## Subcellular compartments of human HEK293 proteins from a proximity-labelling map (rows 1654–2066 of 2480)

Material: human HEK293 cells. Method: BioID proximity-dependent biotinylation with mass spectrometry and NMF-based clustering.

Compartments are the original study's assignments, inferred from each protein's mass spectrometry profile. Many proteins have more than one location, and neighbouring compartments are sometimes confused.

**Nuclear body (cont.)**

| gene | description | note |
| --- | --- | --- |
| PNISR | Arginine/serine-rich protein PNISR |  |
| PNN | Pinin |  |
| POLDIP3 | Polymerase delta-interacting protein 3 |  |
| PPHLN1 | Periphilin-1 |  |
| PPIG | Peptidyl-prolyl cis-trans isomerase G |  |
| PPIL4 | Peptidyl-prolyl cis-trans isomerase-like 4 |  |
| PPP1R10 | Serine/threonine-protein phosphatase 1 regulatory subunit 10 |  |
| PPP4R3A | Serine/threonine-protein phosphatase 4 regulatory subunit 3A |  |
| PPWD1 | Peptidylprolyl isomerase domain and WD repeat-containing protein 1 |  |
| PQBP1 | Polyglutamine-binding protein 1 |  |
| PRCC | Proline-rich protein PRCC |  |
| PRP4K | Serine/threonine-protein kinase PRP4 homolog |  |
| PRPF3 | U4/U6 small nuclear ribonucleoprotein Prp3 |  |
| PRPF40A | Pre-mRNA-processing factor 40 homolog A |  |
| PRPF6 | Pre-mRNA-processing factor 6 |  |
| PRPF8 | Pre-mRNA-processing-splicing factor 8 |  |
| PRR14L | Protein PRR14L |  |
| PSME3 | Proteasome activator complex subunit 3 |  |
| PSME3IP1 | PSME3-interacting protein |  |
| PSPC1 | Paraspeckle component 1 |  |
| PTBP1 | Polypyrimidine tract-binding protein 1 |  |
| PTBP2 | Polypyrimidine tract-binding protein 2 |  |
| PUF60 | Poly(U)-binding-splicing factor PUF60 |  |
| Q59F66 | RNA helicase |  |
| QKI | KH domain-containing RNA-binding protein QKI |  |
| RALY | RNA-binding protein Raly |  |
| RAVER1 | Ribonucleoprotein PTB-binding 1 |  |
| RAVER2 | Ribonucleoprotein PTB-binding 2 |  |
| RBBP6 | E3 ubiquitin-protein ligase RBBP6 |  |
| RBFOX2 | RNA binding protein fox-1 homolog 2 |  |
| RBM10 | RNA-binding protein 10 |  |
| RBM12 | RNA-binding protein 12 |  |
| RBM14 | RNA-binding protein 14 |  |
| RBM15 | RNA-binding protein 15 |  |
| RBM15B | Putative RNA-binding protein 15B |  |
| RBM17 | Splicing factor 45 |  |
| RBM20 | RNA-binding protein 20 |  |
| RBM22 | Pre-mRNA-splicing factor RBM22 |  |
| RBM25 | RNA-binding protein 25 |  |
| RBM26 | RNA-binding protein 26 |  |
| RBM27 | RNA-binding protein 27 |  |
| RBM33 | RNA-binding protein 33 |  |
| RBM39 | RNA-binding protein 39 |  |
| RBM41 | RNA-binding protein 41 |  |
| RBM5 | RNA-binding protein 5 |  |
| RBM6 | RNA-binding protein 6 |  |
| RBM7 | RNA-binding protein 7 |  |
| RBMX | RNA-binding motif protein, X chromosome |  |
| RNF8 | E3 ubiquitin-protein ligase RNF8 |  |
| RNPS1 | RNA-binding protein with serine-rich domain 1 |  |
| RPRD2 | Regulation of nuclear pre-mRNA domain-containing protein 2 |  |
| RPS6KA5 | Ribosomal protein S6 kinase alpha-5 |  |
| RSBN1L | Lysine-specific demethylase RSBN1L |  |
| RSRC1 | Serine/Arginine-related protein 53 |  |
| RSRC2 | Arginine/serine-rich coiled-coil protein 2 |  |
| SAFB | Scaffold attachment factor B1 |  |
| SAFB2 | Scaffold attachment factor B2 |  |
| SALL2 | Sal-like protein 2 |  |
| SAP130 | Histone deacetylase complex subunit SAP130 |  |
| SAP18 | Histone deacetylase complex subunit SAP18 |  |
| SAP30BP | SAP30-binding protein |  |
| SART1 | U4/U6.U5 tri-snRNP-associated protein 1 |  |
| SCAF1 | Splicing factor, arginine/serine-rich 19 |  |
| SCAF11 | Protein SCAF11 |  |
| SCAF4 | SR-related and CTD-associated factor 4 |  |
| SCAF8 | SR-related and CTD-associated factor 8 |  |
| SETD2 | Histone-lysine N-methyltransferase SETD2 |  |
| SF1 | Splicing factor 1 |  |
| SF3A1 | Splicing factor 3A subunit 1 |  |
| SF3B2 | Splicing factor 3B subunit 2 |  |
| SFPQ | Splicing factor, proline- and glutamine-rich |  |
| SFSWAP | Splicing factor, suppressor of white-apricot homolog |  |
| SLTM | SAFB-like transcription modulator |  |
| SLU7 | Pre-mRNA-splicing factor SLU7 |  |
| SMAP | Small acidic protein |  |
| SNRNP200 | U5 small nuclear ribonucleoprotein 200 kDa helicase |  |
| SNRPD1 | Small nuclear ribonucleoprotein Sm D1 |  |
| SNRPD2 | Small nuclear ribonucleoprotein Sm D2 |  |
| SNRPD3 | Small nuclear ribonucleoprotein Sm D3 |  |
| SNW1 | SNW domain-containing protein 1 |  |
| SON | Protein SON |  |
| SPEN | Msx2-interacting protein |  |
| SREK1 | Splicing regulatory glutamine/lysine-rich protein 1 |  |
| SRRM1 | Serine/arginine repetitive matrix protein 1 |  |
| SRRM2 | Serine/arginine repetitive matrix protein 2 |  |
| SRRT | Serrate RNA effector molecule homolog |  |
| SRSF10 | Serine/arginine-rich splicing factor 10 |  |
| SRSF11 | Serine/arginine-rich splicing factor 11 |  |
| SRSF3 | Serine/arginine-rich splicing factor 3 |  |
| SRSF4 | Serine/arginine-rich splicing factor 4 |  |
| SRSF6 | Serine/arginine-rich splicing factor 6 |  |
| SRSF7 | Serine/arginine-rich splicing factor 7 |  |
| SRSF9 | Serine/arginine-rich splicing factor 9 |  |
| STRBP | Spermatid perinuclear RNA-binding protein | UniProt's location: cytoplasm |
| SUGP1 | SURP and G-patch domain-containing protein 1 |  |
| SUGP2 | SURP and G-patch domain-containing protein 2 |  |
| SYMPK | Symplekin |  |
| TAF15 | TATA-binding protein-associated factor 2N |  |
| TAF3 | Transcription initiation factor TFIID subunit 3 |  |
| TAF6 | Transcription initiation factor TFIID subunit 6 |  |
| TAF9 | Transcription initiation factor TFIID subunit 9 |  |
| TARDBP | TAR DNA-binding protein 43 |  |
| TASOR | Protein TASOR |  |
| TASOR2 | Protein TASOR 2 |  |
| TCERG1 | Transcription elongation regulator 1 |  |
| TFIP11 | Tuftelin-interacting protein 11 |  |
| THOC1 | THO complex subunit 1 |  |
| THOC2 | THO complex subunit 2 |  |
| THRAP3 | Thyroid hormone receptor-associated protein 3 |  |
| TLE3 | Transducin-like enhancer protein 3 |  |
| TLK1 | Serine/threonine-protein kinase tousled-like 1 |  |
| TLK2 | Serine/threonine-protein kinase tousled-like 2 |  |
| TNPO2 | Transportin-2 |  |
| TONSL | Tonsoku-like protein |  |
| TP53BP1 | TP53-binding protein 1 |  |
| TRIR | Telomerase RNA component interacting RNase |  |
| TSEN34 | tRNA-splicing endonuclease subunit Sen34 |  |
| TTC14 | Tetratricopeptide repeat protein 14 |  |
| U2AF1 | Splicing factor U2AF 35 kDa subunit |  |
| U2AF2 | Splicing factor U2AF 65 kDa subunit |  |
| U2SURP | U2 snRNP-associated SURP motif-containing protein |  |
| UBN1 | Ubinuclein-1 |  |
| UBN2 | Ubinuclein-2 |  |
| UBR5 | E3 ubiquitin-protein ligase UBR5 |  |
| UNG | Uracil-DNA glycosylase |  |
| USP39 | Ubiquitin carboxyl-terminal hydrolase 39 |  |
| USP7 | Ubiquitin carboxyl-terminal hydrolase 7 |  |
| VIRMA | Protein virilizer homolog |  |
| WAC | WW domain-containing adapter protein with coiled-coil |  |
| WBP11 | WW domain-binding protein 11 |  |
| WDHD1 | WD repeat and HMG-box DNA-binding protein 1 |  |
| WDR33 | pre-mRNA 3' end processing protein WDR33 |  |
| WDR70 | WD repeat-containing protein 70 |  |
| WDR83 | WD repeat domain-containing protein 83 |  |
| WTAP | Pre-mRNA-splicing regulator WTAP |  |
| XAB2 | Pre-mRNA-splicing factor SYF1 |  |
| XRN2 | 5'-3' exoribonuclease 2 |  |
| YJU2 | Splicing factor YJU2 |  |
| YLPM1 | YLP motif-containing protein 1 |  |
| YTHDC1 | YTH domain-containing protein 1 |  |
| ZC3H11A | Zinc finger CCCH domain-containing protein 11A |  |
| ZC3H13 | Zinc finger CCCH domain-containing protein 13 |  |
| ZC3H14 | Zinc finger CCCH domain-containing protein 14 |  |
| ZC3H18 | Zinc finger CCCH domain-containing protein 18 |  |
| ZC3H4 | Zinc finger CCCH domain-containing protein 4 |  |
| ZCCHC8 | Zinc finger CCHC domain-containing protein 8 |  |
| ZFC3H1 | Zinc finger C3H1 domain-containing protein |  |
| ZFR | Zinc finger RNA-binding protein |  |
| ZMYM6 | Zinc finger MYM-type protein 6 |  |
| ZNF318 | Zinc finger protein 318 |  |
| ZNF326 | DBIRD complex subunit ZNF326 |  |
| ZNF451 | E3 SUMO-protein ligase ZNF451 |  |
| ZNF608 | Zinc finger protein 608 |  |
| ZNF609 | Zinc finger protein 609 |  |
| ZNF638 | Zinc finger protein 638 |  |
| ZNF687 | Zinc finger protein 687 |  |
| ZNF830 | Zinc finger protein 830 |  |
| ZRANB2 | Zinc finger Ran-binding domain-containing protein 2 |  |
| ZSCAN18 | Zinc finger and SCAN domain-containing protein 18 |  |

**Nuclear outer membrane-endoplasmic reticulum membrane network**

| symbol | description | note |
| --- | --- | --- |
| ACSL3 | Fatty acid CoA ligase Acsl3 |  |
| ADCY9 | Adenylate cyclase type 9 | UniProt's location: cell membrane |
| AGPAT1 | 1-acyl-sn-glycerol-3-phosphate acyltransferase alpha |  |
| AHCTF1 | Protein ELYS |  |
| AIFM2 | Ferroptosis suppressor protein 1 |  |
| AKAP11 | A-kinase anchor protein 11 | UniProt's location: cytoplasm and cytoskeleton |
| ALDH3A2 | Aldehyde dehydrogenase family 3 member A2 |  |
| ANKLE2 | Ankyrin repeat and LEM domain-containing protein 2 |  |
| AREL1 | Apoptosis-resistant E3 ubiquitin protein ligase 1 |  |
| ARHGAP1 | Rho GTPase-activating protein 1 | UniProt's location: cytoplasm |
| ATF6 | Cyclic AMP-dependent transcription factor ATF-6 alpha |  |
| ATL1 | Atlastin-1 |  |
| ATP6AP2 | Renin receptor |  |
| AUP1 | Lipid droplet-regulating VLDL assembly factor AUP1 |  |
| BCAP29 | B-cell receptor-associated protein 29 |  |
| BCAP31 | B-cell receptor-associated protein 31 |  |
| BET1 | BET1 homolog |  |
| BRI3BP | BRI3-binding protein | UniProt's location: mitochondrion |
| BTN3A3 | Butyrophilin subfamily 3 member A3 | UniProt's location: cell membrane |
| C19orf25 | UPF0449 protein C19orf25 |  |
| C1orf43 | Protein C1orf43 |  |
| C2CD2L | Phospholipid transfer protein C2CD2L |  |
| C6orf47 | Uncharacterized protein C6orf47 |  |
| CAMLG | Guided entry of tail-anchored proteins factor CAMLG |  |
| CCDC47 | PAT complex subunit CCDC47 |  |
| CCPG1 | Cell cycle progression protein 1 | UniProt's location: cytoplasmic granule membrane |
| CDK5RAP3 | CDK5 regulatory subunit-associated protein 3 |  |
| CDKAL1 | Threonylcarbamoyladenosine tRNA methylthiotransferase |  |
| CDS2 | Phosphatidate cytidylyltransferase 2 |  |
| CERS2 | Ceramide synthase 2 |  |
| CHMP7 | Charged multivesicular body protein 7 |  |
| CISD2 | CDGSH iron-sulfur domain-containing protein 2 |  |
| CKAP4 | Cytoskeleton-associated protein 4 |  |
| CLCC1 | Chloride channel CLIC-like protein 1 |  |
| CLMN | Calmin |  |
| CLPTM1 | Putative lipid scramblase CLPTM1 |  |
| CYB5A | Cytochrome b5 |  |
| CYP51A1 | Lanosterol 14-alpha demethylase |  |
| DDHD2 | Triacylglycerol hydrolase DDHD2 |  |
| DDRGK1 | DDRGK domain-containing protein 1 |  |
| DHCR24 | Delta(24)-sterol reductase |  |
| DHCR7 | 7-dehydrocholesterol reductase |  |
| DHRS13 | Dehydrogenase/reductase SDR family member 13 | UniProt's location: secreted |
| DHRS7 | Dehydrogenase/reductase SDR family member 7 |  |
| DNAJC1 | DnaJ homolog subfamily C member 1 |  |
| DNAJC14 | DnaJ homolog subfamily C member 14 |  |
| DNAJC16 | DnaJ homolog subfamily C member 16 |  |
| DOLPP1 | Dolichyldiphosphatase 1 |  |
| EIF2AK3 | Eukaryotic translation initiation factor 2-alpha kinase 3 |  |
| EIF3K | Eukaryotic translation initiation factor 3 subunit K |  |
| ELOVL2 | Very long chain fatty acid elongase 2 |  |
| EMC2 | ER membrane protein complex subunit 2 |  |
| EMC8 | ER membrane protein complex subunit 8 |  |
| EMD | Emerin |  |
| ESYT1 | Extended synaptotagmin-1 |  |
| ESYT2 | Extended synaptotagmin-2 |  |
| FAF2 | FAS-associated factor 2 |  |
| FAM169A | Soluble lamin-associated protein of 75 kDa |  |
| FDFT1 | Squalene synthase |  |
| FNDC3A | Fibronectin type-III domain-containing protein 3A | UniProt's location: Golgi |
| GBA2 | Non-lysosomal glucosylceramidase |  |
| GGT7 | Glutathione hydrolase 7 |  |
| GPAT3 | Glycerol-3-phosphate acyltransferase 3 |  |
| GPAT4 | Glycerol-3-phosphate acyltransferase 4 |  |
| GRAMD1B | Protein Aster-B |  |
| GRAMD4 | GRAM domain-containing protein 4 |  |
| H2BC5 | Histone H2B type 1-D |  |
| H4C1 | Histone H4 |  |
| HACD3 | Very-long-chain (3R)-3-hydroxyacyl-CoA dehydratase 3 |  |
| HLA-C | HLA class I histocompatibility antigen, C alpha chain |  |
| INF2 | Inverted formin-2 | UniProt's location: cytoplasm and perinuclear region |
| IP6K1 | Inositol hexakisphosphate kinase 1 |  |
| ITPR1 | Inositol 1,4,5-trisphosphate-gated calcium channel ITPR1 |  |
| ITPR2 | Inositol 1,4,5-trisphosphate-gated calcium channel ITPR2 |  |
| ITPR3 | Inositol 1,4,5-trisphosphate-gated calcium channel ITPR3 |  |
| ITPRID2 | Protein ITPRID2 | UniProt's location: cytoplasm |
| JAG2 | Protein jagged-2 |  |
| JPH1 | Junctophilin-1 |  |
| KCNQ5 | Potassium voltage-gated channel subfamily KQT member 5 | UniProt's location: cell membrane |
| KTN1 | Kinectin |  |
| LBR | Delta(14)-sterol reductase LBR |  |
| LDAF1 | Lipid droplet assembly factor 1 |  |
| LEMD3 | Inner nuclear membrane protein Man1 |  |
| LIFR | Leukemia inhibitory factor receptor | UniProt's location: cell membrane and secreted |
| LMNA | Prelamin-A/C |  |
| LMNB1 | Lamin-B1 |  |
| LMNB2 | Lamin-B2 |  |
| LNPK | Endoplasmic reticulum junction formation protein lunapark |  |
| LPCAT1 | Lysophosphatidylcholine acyltransferase 1 |  |
| LPCAT2 | Lysophosphatidylcholine acyltransferase 2 |  |
| LPGAT1 | Acyl-CoA:lysophosphatidylglycerol acyltransferase 1 |  |
| LRIG2 | Leucine-rich repeats and immunoglobulin-like domains protein 2 | UniProt's location: cell membrane and cytoplasm |
| LRIG3 | Leucine-rich repeats and immunoglobulin-like domains protein 3 | UniProt's location: cell membrane and cytoplasmic vesicle membrane |
| LRRC59 | Leucine-rich repeat-containing protein 59 |  |
| LSG1 | Large subunit GTPase 1 homolog |  |
| LYSMD3 | LysM and putative peptidoglycan-binding domain-containing protein 3 | UniProt's location: cell membrane and Golgi |
| MACO1 | Macoilin |  |
| MBOAT2 | Membrane-bound glycerophospholipid O-acyltransferase 2 |  |
| MBOAT7 | Membrane-bound acylglycerophosphatidylinositol O-acyltransferase MBOAT7 |  |
| MMGT1 | ER membrane protein complex subunit 5 |  |
| MOSPD2 | Motile sperm domain-containing protein 2 |  |
| MTDH | Protein LYRIC |  |
| MTMR3 | Phosphatidylinositol-3,5-bisphosphate 3-phosphatase MTMR3 | UniProt's location: cytoplasm and cytosol |
| MXRA7 | Matrix-remodeling-associated protein 7 |  |
| NBAS | NBAS subunit of NRZ tethering complex |  |
| NDC1 | Nucleoporin NDC1 |  |
| NEMP1 | Nuclear envelope integral membrane protein 1 |  |
| NFXL1 | NF-X1-type zinc finger protein NFXL1 |  |
| NPLOC4 | Nuclear protein localization protein 4 homolog |  |
| NSDHL | Sterol-4-alpha-carboxylate 3-dehydrogenase, decarboxylating |  |
| NSFL1C | NSFL1 cofactor p47 |  |
| NUP133 | Nuclear pore complex protein Nup133 |  |
| NUP153 | Nuclear pore complex protein Nup153 |  |
| NUP155 | Nuclear pore complex protein Nup155 |  |
| NUP160 | Nuclear pore complex protein Nup160 |  |
| NUP35 | Nucleoporin NUP35 |  |
| NUP42 | Nucleoporin NUP42 |  |
| NUP98 | Nuclear pore complex protein Nup98-Nup96 |  |
| NUS1 | Dehydrodolichyl diphosphate synthase complex subunit NUS1 |  |
| OSBPL2 | Oxysterol-binding protein-related protein 2 | UniProt's location: cytoplasm and cytosol |
| OSBPL8 | Oxysterol-binding protein-related protein 8 |  |
| PARP16 | Protein mono-ADP-ribosyltransferase PARP16 |  |
| PBXIP1 | Pre-B-cell leukemia transcription factor-interacting protein 1 |  |
| PDCL | Phosducin-like protein | UniProt's location: cell projection and cilium |
| PDE3B | cGMP-inhibited 3',5'-cyclic phosphodiesterase 3B |  |
| PDZD8 | PDZ domain-containing protein 8 |  |
| PGRMC1 | Membrane-associated progesterone receptor component 1 |  |
| PGRMC2 | Membrane-associated progesterone receptor component 2 |  |
| PKD2 | Polycystin-2 |  |
| PKMYT1 | Membrane-associated tyrosine- and threonine-specific cdc2-inhibitory kinase |  |
| PLXNB2 | Plexin-B2 | UniProt's location: cell membrane |
| PML | Protein PML |  |
| POM121C | Nuclear envelope pore membrane protein POM 121C |  |
| POR | NADPH--cytochrome P450 reductase |  |
| PPP1R15B | Protein phosphatase 1 regulatory subunit 15B |  |
| PREB | Guanine nucleotide-exchange factor SEC12 |  |
| PTDSS1 | Phosphatidylserine synthase 1 |  |
| PTPN1 | Tyrosine-protein phosphatase non-receptor type 1 |  |
| PTPN2 | Tyrosine-protein phosphatase non-receptor type 2 |  |
| RAB11A | Ras-related protein Rab-11A | UniProt's location: cell membrane and endosome membrane |
| RAB11B | Ras-related protein Rab-11B | UniProt's location: recycling endosome membrane and cytoplasmic vesicle |
| RAB27A | Ras-related protein Rab-27A |  |
| RAB29 | Ras-related protein Rab-7L1 | UniProt's location: cell membrane and cytoplasm |
| RAB3GAP1 | Rab3 GTPase-activating protein catalytic subunit |  |
| RAB3GAP2 | Rab3 GTPase-activating protein non-catalytic subunit |  |
| RABL3 | Rab-like protein 3 |  |
| REEP2 | Receptor expression-enhancing protein 2 |  |
| REEP4 | Receptor expression-enhancing protein 4 |  |
| RETREG1 | Reticulophagy regulator 1 |  |
| RETREG2 | Reticulophagy regulator 2 |  |
| RETSAT | All-trans-retinol 13,14-reductase |  |
| RINT1 | RAD50-interacting protein 1 |  |
| RPL24 | Large ribosomal subunit protein eL24 | UniProt's location: cytoplasm |
| RRBP1 | Ribosome-binding protein 1 |  |
| RTN1 | Reticulon-1 |  |
| RTN4 | Reticulon-4 |  |
| SAMD4A | Protein Smaug homolog 1 | UniProt's location: cytoplasm and cell projection |
| SC5D | Lathosterol oxidase |  |
| SCD | Stearoyl-CoA desaturase |  |
| SCFD1 | Sec1 family domain-containing protein 1 |  |
| SEC16A | Protein transport protein Sec16A |  |
| SEC22B | Vesicle-trafficking protein SEC22b |  |
| SEC61B | Protein transport protein Sec61 subunit beta |  |
| SEC62 | Translocation protein SEC62 |  |
| SEC63 | Translocation protein SEC63 homolog |  |
| SELENOS | Selenoprotein S |  |
| SENP1 | Sentrin-specific protease 1 |  |
| SENP2 | Sentrin-specific protease 2 |  |
| SLC27A2 | Long-chain fatty acid transport protein 2 |  |
| SLC27A3 | Long-chain fatty acid transport protein 3 | UniProt's location: mitochondrion |
| SLC33A1 | Acetyl-coenzyme A transporter 1 |  |
| SLC9A1 | Sodium/hydrogen exchanger 1 | UniProt's location: cell membrane and basolateral cell membrane |
| SLMAP | Sarcolemmal membrane-associated protein |  |
| SMCR8 | Guanine nucleotide exchange protein SMCR8 |  |
| SMPD2 | Sphingomyelin phosphodiesterase 2 | UniProt's location: cell membrane |
| SMPD4 | Sphingomyelin phosphodiesterase 4 |  |
| SNAP29 | Synaptosomal-associated protein 29 | UniProt's location: cytoplasm and Golgi |
| SNAP47 | Synaptosomal-associated protein 47 | UniProt's location: endomembrane system and cytoplasm |
| SNX19 | Sorting nexin-19 | UniProt's location: early endosome membrane and cytoplasmic vesicle membrane |
| SOAT1 | Sterol O-acyltransferase 1 |  |
| SPCS2 | Signal peptidase complex subunit 2 |  |
| SPDL1 | Protein Spindly |  |
| SPTLC1 | Serine palmitoyltransferase 1 |  |
| SRP54 | Signal recognition particle subunit SRP54 |  |
| SRP72 | Signal recognition particle subunit SRP72 |  |
| SRPRA | Signal recognition particle receptor subunit alpha |  |
| SRPRB | Signal recognition particle receptor subunit beta |  |
| SSR1 | Translocon-associated protein subunit alpha |  |
| SSR3 | Translocon-associated protein subunit gamma |  |
| ST7 | Suppressor of tumorigenicity 7 protein |  |
| STBD1 | Starch-binding domain-containing protein 1 |  |
| STIM1 | Stromal interaction molecule 1 |  |
| STIM2 | Stromal interaction molecule 2 |  |
| STING1 | Stimulator of interferon genes protein |  |
| STX18 | Syntaxin-18 |  |
| STX5 | Syntaxin-5 |  |
| SUCO | SUN domain-containing ossification factor |  |
| SUN1 | SUN domain-containing protein 1 |  |
| SUN2 | SUN domain-containing protein 2 |  |
| SYAP1 | Synapse-associated protein 1 | UniProt's location: cytoplasm and perinuclear region |
| SYNE1 | Nesprin-1 |  |
| SYNE2 | Nesprin-2 |  |
| SYNE3 | Nesprin-3 |  |
| TACC1 | Transforming acidic coiled-coil-containing protein 1 |  |
| TACC2 | Transforming acidic coiled-coil-containing protein 2 |  |
| TBC1D20 | TBC1 domain family member 20 |  |
| TBL2 | Transducin beta-like protein 2 |  |
| TEX2 | Testis-expressed protein 2 |  |
| TEX264 | Testis-expressed protein 264 |  |
| TMCC3 | Transmembrane and coiled-coil domain protein 3 |  |
| TMCO1 | Calcium load-activated calcium channel |  |
| TMED8 | Protein TMED8 |  |
| TMEM106C | Transmembrane protein 106C |  |
| TMEM109 | Voltage-gated monoatomic cation channel TMEM109 |  |
| TMEM131 | Transmembrane protein 131 |  |
| TMEM131L | Transmembrane protein 131-like |  |
| TMEM201 | Transmembrane protein 201 |  |
| TMEM209 | Transmembrane protein 209 |  |
| TMEM214 | Transmembrane protein 214 |  |
| TMEM39A | Transmembrane protein 39A |  |
| TMEM67 | Meckelin |  |
| TMEM9 | Proton-transporting V-type ATPase complex assembly regulator TMEM9 | UniProt's location: lysosome and late endosome membrane |
| TMPO | Lamina-associated polypeptide 2, isoforms beta/gamma |  |
| TMX1 | Thioredoxin-related transmembrane protein 1 |  |
| TMX4 | Thioredoxin-related transmembrane protein 4 |  |
| TOR1AIP1 | Torsin-1A-interacting protein 1 |  |
| TOR1AIP2 | Torsin-1A-interacting protein 2 |  |
| TOX3 | TOX high mobility group box family member 3 |  |
| TP53I11 | Tumor protein p53-inducible protein 11 |  |
| TRIM13 | E3 ubiquitin-protein ligase TRIM13 |  |
| TRPM7 | Transient receptor potential cation channel subfamily M member 7 |  |
| TYW1 | S-adenosyl-L-methionine-dependent tRNA 4-demethylwyosine synthase TYW1 |  |
| TYW1B | S-adenosyl-L-methionine-dependent tRNA 4-demethylwyosine synthase TYW1B |  |
| UBB | Polyubiquitin-B |  |
| UBE2J1 | Ubiquitin-conjugating enzyme E2 J1 |  |
| UBE4A | Ubiquitin conjugation factor E4 A | UniProt's location: cytoplasm |
| UBXN4 | UBX domain-containing protein 4 |  |
| UBXN8 | UBX domain-containing protein 8 |  |
| UFL1 | E3 UFM1-protein ligase 1 |  |
| USE1 | Vesicle transport protein USE1 |  |
| USP20 | Ubiquitin carboxyl-terminal hydrolase 20 |  |
| USP33 | Ubiquitin carboxyl-terminal hydrolase 33 | UniProt's location: cytoplasm and perinuclear region |
| VAPA | Vesicle-associated membrane protein-associated protein A |  |
| VAPB | Vesicle-associated membrane protein-associated protein B/C |  |
| VCP | Transitional endoplasmic reticulum ATPase |  |
| VEZT | Vezatin |  |
| VKORC1L1 | Vitamin K epoxide reductase complex subunit 1-like protein 1 |  |
| VMA12 | Vacuolar ATPase assembly protein VMA12 |  |
| VMA22 | Vacuolar ATPase assembly protein VMA22 |  |
| VMP1 | Vacuole membrane protein 1 |  |
| VRK2 | Serine/threonine-protein kinase VRK2 |  |
| WDR41 | WD repeat-containing protein 41 | UniProt's location: cytoplasm |
| WWOX | WW domain-containing oxidoreductase |  |
| YIPF5 | Protein YIPF5 |  |